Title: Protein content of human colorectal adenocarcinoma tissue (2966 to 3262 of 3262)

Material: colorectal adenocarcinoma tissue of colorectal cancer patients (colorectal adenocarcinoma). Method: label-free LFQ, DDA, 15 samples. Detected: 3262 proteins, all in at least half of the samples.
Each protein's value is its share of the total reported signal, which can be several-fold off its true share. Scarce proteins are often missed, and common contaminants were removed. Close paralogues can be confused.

rank	symbol	protein_name	amount (ppm)	detected_in
2966	CCDC124	Coiled-coil domain-containing protein 124	7.9	11/15
2967	MACROH2A2	Core histone macro-H2A.2	7.9	13/15
2968	CDK11B	Cyclin-dependent kinase 11B	7.9	8/15
2969	MAP3K20	Mitogen-activated protein kinase kinase kinase 20	7.8	11/15
2970	PUS1	Pseudouridylate synthase 1 homolog	7.8	10/15
2971	FUCA2	Plasma alpha-L-fucosidase	7.7	12/15
2972	SNX27	Sorting nexin-27	7.7	14/15
2973	UBE2Z	Ubiquitin-conjugating enzyme E2 Z	7.6	13/15
2974	EIF2B4	Translation initiation factor eIF2B subunit delta	7.6	10/15
2975	PTK7	Inactive tyrosine-protein kinase 7	7.6	12/15
2976	ABCF3	ATP-binding cassette sub-family F member 3	7.5	9/15
2977	VPS45	Vacuolar protein sorting-associated protein 45	7.5	12/15
2978	IGKV2-24/IGKV2D-24	Immunoglobulin kappa variable 2-24	7.5	12/15
2979	YAP1	Transcriptional coactivator YAP1	7.5	12/15
2980	CD2BP2	CD2 antigen cytoplasmic tail-binding protein 2	7.4	10/15
2981	FDX1	Adrenodoxin, mitochondrial	7.4	9/15
2982	GSK3A	Glycogen synthase kinase-3 alpha	7.4	8/15
2983	MMAB	Corrinoid adenosyltransferase MMAB	7.4	10/15
2984	NXF1	Nuclear RNA export factor 1	7.4	8/15
2985	TATDN1	Deoxyribonuclease TATDN1	7.3	11/15
2986	SGCD	Delta-sarcoglycan	7.3	9/15
2987	OGFR	Opioid growth factor receptor	7.3	12/15
2988	ANTXR1	Anthrax toxin receptor 1	7.3	11/15
2989	CLDN3	Claudin-3	7.3	10/15
2990	MRPS2	Small ribosomal subunit protein uS2m	7.3	8/15
2991	COMMD2	COMM domain-containing protein 2	7.3	9/15
2992	CTNNBL1	Beta-catenin-like protein 1	7.3	12/15
2993	HPR	Haptoglobin-related protein	7.3	10/15
2994	ASB9	Ankyrin repeat and SOCS box protein 9	7.2	8/15
2995	NUMB	Protein numb homolog	7.2	15/15
2996	YTHDF2	YTH domain-containing family protein 2	7.2	9/15
2997	NDUFC2	NADH dehydrogenase [ubiquinone] 1 subunit C2	7.2	11/15
2998	BCL2L15	Bcl-2-like protein 15	7.2	9/15
2999	LSM12	Protein LSM12	7.2	13/15
3000	CYP27A1	Sterol 26-hydroxylase, mitochondrial	7.2	10/15
3001	CLMN	Calmin	7.1	9/15
3002	AMPD3	AMP deaminase 3	7.1	9/15
3003	B4GALT1	Beta-1,4-galactosyltransferase 1	7.1	9/15
3004	QNG1	Queuosine 5'-phosphate N-glycosylase/hydrolase	7.1	11/15
3005	MAL2	Protein MAL2	7	10/15
3006	TOMM7	Mitochondrial import receptor subunit TOM7 homolog	7	8/15
3007	PSIP1	PC4 and SFRS1-interacting protein	7	12/15
3008	LSR	Lipolysis-stimulated lipoprotein receptor	7	10/15
3009	MAP7	Ensconsin	7	10/15
3010	B7Z4Q0	ADP-ribosylation factor GTPase-activating protein 3	7	12/15
3011	OTULINL	Inactive ubiquitin thioesterase OTULINL	7	8/15
3012	SDHC	Succinate dehydrogenase cytochrome b560 subunit, mitochondrial	6.9	13/15
3013	MYADM	Myeloid-associated differentiation marker	6.9	12/15
3014	LPCAT3	Lysophospholipid acyltransferase 5	6.9	10/15
3015	FAHD2A/FAHD2B	Oxaloacetate tautomerase FAHD2A, mitochondrial	6.9	8/15
3016	NADSYN1	Glutamine-dependent NAD(+) synthetase	6.9	10/15
3017	THEMIS2	Protein THEMIS2	6.9	8/15
3018	CUL4B	Cullin-4B	6.9	11/15
3019	CPD	Carboxypeptidase D	6.9	9/15
3020	MRPL41	Large ribosomal subunit protein mL41	6.9	9/15
3021	COX20	Cytochrome c oxidase assembly protein COX20, mitochondrial	6.9	9/15
3022	SEC61B	Protein transport protein Sec61 subunit beta	6.9	12/15
3023	RIC8A	Chaperone Ric-8A	6.9	9/15
3024	RIGI	Antiviral innate immune response receptor RIG-I	6.9	9/15
3025	MUC1	Mucin-1	6.9	9/15
3026	SHOC2	Leucine-rich repeat protein SHOC-2	6.8	10/15
3027	PECAM1	Platelet endothelial cell adhesion molecule	6.8	11/15
3028	IL4I1	L-amino-acid oxidase	6.8	11/15
3029	HOOK1	Protein Hook homolog 1	6.8	8/15
3030	ZRANB2	Zinc finger Ran-binding domain-containing protein 2	6.8	12/15
3031	RAB32	Ras-related protein Rab-32	6.8	11/15
3032	ALG2	Alpha-1,3/1,6-mannosyltransferase ALG2	6.8	9/15
3033	MAN1A1	Mannosyl-oligosaccharide 1,2-alpha-mannosidase IA	6.7	8/15
3034	GGACT	Gamma-glutamylaminecyclotransferase	6.7	8/15
3035	CIB1	Calcium and integrin-binding protein 1	6.7	8/15
3036	OXSM	3-oxoacyl-[acyl-carrier-protein] synthase, mitochondrial	6.7	8/15
3037	DKFZp686P15220	Ig-like domain-containing protein	6.7	11/15
3038	MRTO4	mRNA turnover protein 4 homolog	6.7	9/15
3039	PTK2	Focal adhesion kinase 1	6.7	8/15
3040	ARPP19	cAMP-regulated phosphoprotein 19	6.7	13/15
3041	PIGS	GPI-anchor transamidase component PIGS	6.7	10/15
3042	NENF	Neudesin	6.6	10/15
3043	DOCK7	Dedicator of cytokinesis protein 7	6.6	13/15
3044	HINT3	Adenosine 5'-monophosphoramidase HINT3	6.6	10/15
3045	GCHFR	GTP cyclohydrolase 1 feedback regulatory protein	6.6	9/15
3046	TMT1B	Thiol S-methyltransferase TMT1B	6.5	10/15
3047	HCK	Tyrosine-protein kinase HCK	6.5	9/15
3048	POLR2G	DNA-directed RNA polymerase II subunit RPB7	6.5	9/15
3049	MRPS7	Small ribosomal subunit protein uS7m	6.5	10/15
3050	NDUFA11	NADH dehydrogenase [ubiquinone] 1 alpha subcomplex subunit 11	6.5	12/15
3051	FNBP1L	Formin-binding protein 1-like	6.5	9/15
3052	ABCB7	Iron-sulfur clusters transporter ABCB7, mitochondrial	6.5	9/15
3053	COMTD1	Catechol O-methyltransferase domain-containing protein 1	6.4	9/15
3054	ECI2	Enoyl-CoA delta isomerase 2	6.4	10/15
3055	COA6	Cytochrome c oxidase assembly factor 6 homolog	6.4	10/15
3056	ARMCX3	Armadillo repeat-containing X-linked protein 3	6.4	10/15
3057	IMPA2	Inositol monophosphatase 2	6.4	8/15
3058	ARFIP2	Arfaptin-2	6.4	10/15
3059	F9	Coagulation factor IX	6.3	11/15
3060	SP100	Nuclear autoantigen Sp-100	6.3	9/15
3061	MIA2	Melanoma inhibitory activity protein 2	6.3	8/15
3062	RHEB	GTP-binding protein Rheb	6.3	15/15
3063	LIG3	DNA ligase 3	6.2	8/15
3064	H1-10	Histone H1.10	6.2	9/15
3065	scFv	Single-chain Fv	6.2	9/15
3066	FNTB	Protein farnesyltransferase subunit beta	6.2	8/15
3067	COL5A2	Collagen alpha-2(V) chain	6.2	9/15
3068	MON2	Protein MON2 homolog	6.2	10/15
3069	NDUFV3	NADH dehydrogenase [ubiquinone] flavoprotein 3, mitochondrial	6.1	13/15
3070	SAFB2	Scaffold attachment factor B2	6.1	10/15
3071	RPL36AL/RPL36A	Ribosomal protein eL42-like	6.1	8/15
3072	NCKAP1L	Nck-associated protein 1-like	6.1	10/15
3073	LUZP1	Leucine zipper protein 1	6.1	10/15
3074	NDUFB3	NADH dehydrogenase [ubiquinone] 1 beta subcomplex subunit 3	6.1	11/15
3075	YLPM1	YLP motif-containing protein 1	6.1	10/15
3076	VPS26B	Vacuolar protein sorting-associated protein 26B	6	12/15
3077	OCLN	Occludin	6	11/15
3078	TACC1	Transforming acidic coiled-coil-containing protein 1	6	10/15
3079	FAM107B	Protein FAM107B	6	13/15
3080	EXOSC7	Exosome complex component RRP42	6	12/15
3081	SCLY	Selenocysteine lyase	6	10/15
3082	UBXN7	UBX domain-containing protein 7	6	10/15
3083	ARL8A	ADP-ribosylation factor-like protein 8A	6	8/15
3084	PES1	Pescadillo homolog	5.9	10/15
3085	RBM15	RNA-binding protein 15	5.9	9/15
3086	DOCK2	Dedicator of cytokinesis protein 2	5.9	13/15
3087	IL18	Interleukin-18	5.9	10/15
3088	FN3K	Fructosamine-3-kinase	5.9	10/15
3089	TMX2	Thioredoxin-related transmembrane protein 2	5.9	10/15
3090	NOP2	28S rRNA (cytosine(4447)-C(5))-methyltransferase	5.9	10/15
3091	PPP4C	Serine/threonine-protein phosphatase 4 catalytic subunit	5.9	10/15
3092	NCF4	Neutrophil cytosol factor 4	5.8	8/15
3093	AIDA	Axin interactor, dorsalization-associated protein	5.8	11/15
3094	ARAP1	Arf-GAP with Rho-GAP domain, ANK repeat and PH domain-containing protein 1	5.8	10/15
3095	ARHGAP18	Rho GTPase-activating protein 18	5.8	10/15
3096	TMEM165	Putative divalent cation/proton antiporter TMEM165	5.8	9/15
3097	HLA-DQB1	HLA class II histocompatibility antigen, DQ beta 1 chain	5.8	11/15
3098	YES1	Tyrosine-protein kinase Yes	5.8	10/15
3099	TCF25	Ribosome quality control complex subunit TCF25	5.8	10/15
3100	CHMP2A	Charged multivesicular body protein 2a	5.7	10/15
3101	BAZ1B	Tyrosine-protein kinase BAZ1B	5.7	10/15
3102	FAM136A	Protein FAM136A	5.7	10/15
3103	SDR39U1	Epimerase family protein SDR39U1	5.7	11/15
3104	RBM17	Splicing factor 45	5.6	11/15
3105	GUCY1A1	Guanylate cyclase soluble subunit alpha-1	5.6	9/15
3106	MRPS6	Small ribosomal subunit protein bS6m	5.6	8/15
3107	GIMAP1	GTPase IMAP family member 1	5.6	10/15
3108	MEAK7	MTOR-associated protein MEAK7	5.6	10/15
3109	TFF1	Trefoil factor 1	5.6	8/15
3110	CPQ	Carboxypeptidase Q	5.6	12/15
3111	XPO4	Exportin-4	5.6	13/15
3112	SSH3	Protein phosphatase Slingshot homolog 3	5.5	8/15
3113	COQ6	Ubiquinone biosynthesis monooxygenase COQ6, mitochondrial	5.5	9/15
3114	FAM50A	Protein FAM50A	5.5	10/15
3115	EML1	Echinoderm microtubule-associated protein-like 1	5.5	13/15
3116	CLPX	ATP-dependent clpX-like chaperone, mitochondrial	5.5	10/15
3117	ACAD10	Acyl-CoA dehydrogenase family member 10	5.5	8/15
3118	GNE	Bifunctional UDP-N-acetylglucosamine 2-epimerase/N-acetylmannosamine kinase	5.4	8/15
3119	RMDN1	Regulator of microtubule dynamics protein 1	5.4	8/15
3120	SYNGR2	Synaptogyrin-2	5.4	8/15
3121	SNF8	Vacuolar-sorting protein SNF8	5.4	9/15
3122	ANKRD22	Ankyrin repeat domain-containing protein 22	5.4	8/15
3123	GREM1	Gremlin-1	5.4	11/15
3124	SDCBP2	Syntenin-2	5.4	9/15
3125	RIPK1	Receptor-interacting serine/threonine-protein kinase 1	5.3	12/15
3126	EIF4EBP1	Eukaryotic translation initiation factor 4E-binding protein 1	5.3	8/15
3127	MGMT	Methylated-DNA--protein-cysteine methyltransferase	5.3	11/15
3128	ITGA3	Integrin alpha-3	5.3	10/15
3129	C8orf82	UPF0598 protein C8orf82	5.3	8/15
3130	LAMB3	Laminin subunit beta-3	5.3	10/15
3131	KDSR	3-ketodihydrosphingosine reductase	5.3	13/15
3132	STBD1	Starch-binding domain-containing protein 1	5.3	11/15
3133	ZFR	Zinc finger RNA-binding protein	5.3	8/15
3134	TRAPPC3	Trafficking protein particle complex subunit 3	5.3	12/15
3135	COG5	Conserved oligomeric Golgi complex subunit 5	5.3	8/15
3136	MSRA	Mitochondrial peptide methionine sulfoxide reductase	5.2	10/15
3137	ADPGK	ADP-dependent glucokinase	5.2	10/15
3138	NXN	Nucleoredoxin	5.2	11/15
3139	PTK2B	Protein-tyrosine kinase 2-beta	5.2	9/15
3140	MRPS34	Small ribosomal subunit protein mS34	5.2	8/15
3141	AP1S1	AP-1 complex subunit sigma-1A	5.2	10/15
3142	HERC4	Probable E3 ubiquitin-protein ligase HERC4	5.2	9/15
3143	COG4	Conserved oligomeric Golgi complex subunit 4	5.1	9/15
3144	COPS7A	COP9 signalosome complex subunit 7a	5.1	10/15
3145	NADK2	NAD kinase 2, mitochondrial	5.1	10/15
3146	EIF2B5	Translation initiation factor eIF2B subunit epsilon	5.1	9/15
3147	HARS2	Histidine--tRNA ligase, mitochondrial	5.1	11/15
3148	ACP2	Lysosomal acid phosphatase	5.1	10/15
3149	CD276	CD276 antigen	5.1	9/15
3150	GAR1	H/ACA ribonucleoprotein complex subunit 1	5.1	8/15
3151	RAD21	Double-strand-break repair protein rad21 homolog	5	8/15
3152	IMPDH1	Inosine-5'-monophosphate dehydrogenase 1	5	8/15
3153	LSM14A	Protein LSM14 homolog A	5	9/15
3154	AAMP	Angio-associated migratory cell protein	5	12/15
3155	TMX3	Protein disulfide-isomerase TMX3	5	10/15
3156	GOSR1	Golgi SNAP receptor complex member 1	5	9/15
3157	IGHV5-51	Immunoglobulin heavy variable 5-51	4.9	8/15
3158	UBXN4	UBX domain-containing protein 4	4.9	8/15
3159	PBXIP1	Pre-B-cell leukemia transcription factor-interacting protein 1	4.9	10/15
3160	CHP1	Calcineurin B homologous protein 1	4.9	9/15
3161	NUB1	NEDD8 ultimate buster 1	4.9	11/15
3162	GOPC	Golgi-associated PDZ and coiled-coil motif-containing protein	4.9	10/15
3163	TRPV1		4.9	8/15
3164	PEX19	Peroxisomal biogenesis factor 19	4.9	10/15
3165	NUDT9	ADP-ribose pyrophosphatase, mitochondrial	4.9	11/15
3166	WDR44	WD repeat-containing protein 44	4.9	9/15
3167	PELP1	Proline-, glutamic acid- and leucine-rich protein 1	4.9	9/15
3168	DHCR24	Delta(24)-sterol reductase	4.8	9/15
3169	RDH14	Retinol dehydrogenase 14	4.8	8/15
3170	FAP	Prolyl endopeptidase FAP	4.8	8/15
3171	APOO	MICOS complex subunit MIC26	4.8	11/15
3172	LOXL2	Lysyl oxidase homolog 2	4.8	10/15
3173	NOL11	Nucleolar protein 11	4.7	8/15
3174	CFAP20	Cilia- and flagella-associated protein 20	4.7	9/15
3175	CASP4	Caspase-4	4.7	9/15
3176	FABP4	Fatty acid-binding protein, adipocyte	4.7	10/15
3177	SHC1	SHC-transforming protein 1	4.6	8/15
3178	SNRPB2	U2 small nuclear ribonucleoprotein B''	4.5	9/15
3179	MRPL40	Large ribosomal subunit protein mL40	4.5	8/15
3180	TIMP2	Metalloproteinase inhibitor 2	4.5	9/15
3181	STK38	Serine/threonine-protein kinase 38	4.4	11/15
3182	LNPK	Endoplasmic reticulum junction formation protein lunapark	4.4	13/15
3183	NUFIP2	FMR1-interacting protein NUFIP2	4.4	9/15
3184	MPV17	Mitochondrial inner membrane protein Mpv17	4.4	8/15
3185	THOC3	THO complex subunit 3	4.4	10/15
3186	GEMIN5	Gem-associated protein 5	4.3	8/15
3187	EXOSC8	Exosome complex component RRP43	4.3	10/15
3188	PPAT	Amidophosphoribosyltransferase	4.3	9/15
3189	DOP1B	Protein DOP1B	4.3	12/15
3190	PANK4	4'-phosphopantetheine phosphatase	4.3	10/15
3191	CDK5	Cyclin-dependent kinase 5	4.3	8/15
3192	PIN4	Peptidyl-prolyl cis-trans isomerase NIMA-interacting 4	4.3	8/15
3193	PRRC2C	Protein PRRC2C	4.3	9/15
3194	BRD4	Bromodomain-containing protein 4	4.2	9/15
3195	RRAGC/RRAGD	Ras-related GTP-binding protein C	4.2	9/15
3196	TMED3	Transmembrane emp24 domain-containing protein 3	4.2	11/15
3197	EVL	Ena/VASP-like protein	4.2	9/15
3198	EEFSEC	Selenocysteine-specific elongation factor	4.2	9/15
3199	COG7	Conserved oligomeric Golgi complex subunit 7	4.2	8/15
3200	PPP4R3A	Serine/threonine-protein phosphatase 4 regulatory subunit 3A	4.2	8/15
3201	NEK7/NEK6	Serine/threonine-protein kinase Nek7	4.1	8/15
3202	SAA4	Serum amyloid A-4 protein	4.1	10/15
3203	EMG1	Ribosomal RNA small subunit methyltransferase NEP1	4.1	9/15
3204	COA4	Cytochrome c oxidase assembly factor 4 homolog, mitochondrial	4.1	9/15
3205	CPS1	Carbamoyl-phosphate synthase [ammonia], mitochondrial	4.1	9/15
3206	GATAD2A	Transcriptional repressor p66-alpha	4	10/15
3207	TRIM47	E3 ubiquitin-protein ligase TRIM47	3.9	12/15
3208	PDP1	[Pyruvate dehydrogenase [acetyl-transferring]]-phosphatase 1, mitochondrial	3.9	9/15
3209	CHMP1A	Charged multivesicular body protein 1a	3.9	11/15
3210	CCDC90B	Coiled-coil domain-containing protein 90B, mitochondrial	3.8	8/15
3211	APOOL	MICOS complex subunit MIC27	3.8	9/15
3212	SLFN5	Schlafen family member 5	3.8	9/15
3213	MRPS18B	Small ribosomal subunit protein mS40	3.8	9/15
3214	CHMP2B	Charged multivesicular body protein 2b	3.8	10/15
3215	MAN2C1	Alpha-mannosidase 2C1	3.8	8/15
3216	RRAGA/RRAGB	Ras-related GTP-binding protein A	3.7	11/15
3217	ARHGAP25	Rho GTPase-activating protein 25	3.7	11/15
3218	CAP2	Adenylyl cyclase-associated protein 2	3.7	11/15
3219	RAB4A	Ras-related protein Rab-4A	3.7	8/15
3220	NEU1	Sialidase-1	3.6	8/15
3221	WIPF1	WAS/WASL-interacting protein family member 1	3.6	9/15
3222	COL5A1	Collagen alpha-1(V) chain	3.5	11/15
3223	AGPAT5	1-acyl-sn-glycerol-3-phosphate acyltransferase epsilon	3.5	8/15
3224	TMEM30A	Cell cycle control protein 50A	3.5	8/15
3225	TM9SF1	Transmembrane 9 superfamily member 1	3.5	8/15
3226	APP	Amyloid-beta precursor protein	3.4	9/15
3227	LZTFL1	Leucine zipper transcription factor-like protein 1	3.4	10/15
3228	DCAF7	DDB1- and CUL4-associated factor 7	3.3	9/15
3229	GPC4	Glypican-4	3.3	10/15
3230	RABGAP1	Rab GTPase-activating protein 1	3.3	8/15
3231	PIGT	GPI-anchor transamidase component PIGT	3.3	9/15
3232	FHIT	Bis(5'-adenosyl)-triphosphatase	3.3	9/15
3233	KYAT3	Kynurenine--oxoglutarate transaminase 3	3.3	8/15
3234	CD38	ADP-ribosyl cyclase/cyclic ADP-ribose hydrolase 1	3.3	8/15
3235	MPP1	55 kDa erythrocyte membrane protein	3.3	8/15
3236	CWC15	Spliceosome-associated protein CWC15 homolog	3.2	8/15
3237	ITGA7	Integrin alpha-7	3.2	8/15
3238	UBAP2	Ubiquitin-associated protein 2	3.2	10/15
3239	TAOK3	Serine/threonine-protein kinase TAO3	3.1	8/15
3240	CREB1	Cyclic AMP-responsive element-binding protein 1	3.1	9/15
3241	FAM98A	Protein FAM98A	3.1	8/15
3242	UBE2H	Ubiquitin-conjugating enzyme E2 H	3	8/15
3243	KDM1A	Lysine-specific histone demethylase 1A	3	8/15
3244	ZC3H4	Zinc finger CCCH domain-containing protein 4	3	11/15
3245	ASRGL1	Isoaspartyl peptidase/L-asparaginase	3	8/15
3246	FAF1	FAS-associated factor 1	2.9	8/15
3247	CYSTM1	Cysteine-rich and transmembrane domain-containing protein 1	2.9	8/15
3248	SNX18	Sorting nexin-18	2.9	8/15
3249	TOR1AIP2	Torsin-1A-interacting protein 2	2.9	9/15
3250	RRM2	Ribonucleoside-diphosphate reductase subunit M2	2.8	8/15
3251	ACYP1	Acylphosphatase-1	2.7	8/15
3252	WFS1	Wolframin	2.6	9/15
3253	PPFIBP1	Liprin-beta-1	2.6	8/15
3254	ZNF326	DBIRD complex subunit ZNF326	2.6	9/15
3255	HPGD	15-hydroxyprostaglandin dehydrogenase [NAD(+)]	2.5	8/15
3256	ACBD5	Acyl-CoA-binding domain-containing protein 5	2.5	9/15
3257	CHTOP	Chromatin target of PRMT1 protein	2.4	8/15
3258	CCDC93	Coiled-coil domain-containing protein 93	2.3	9/15
3259	SDC4	Syndecan-4	2.2	8/15
3260	MRPL32	Large ribosomal subunit protein bL32m	2.2	9/15
3261	TIMM10	Mitochondrial import inner membrane translocase subunit Tim10	1.9	8/15
3262	HTRA1	Serine protease HTRA1	1.8	9/15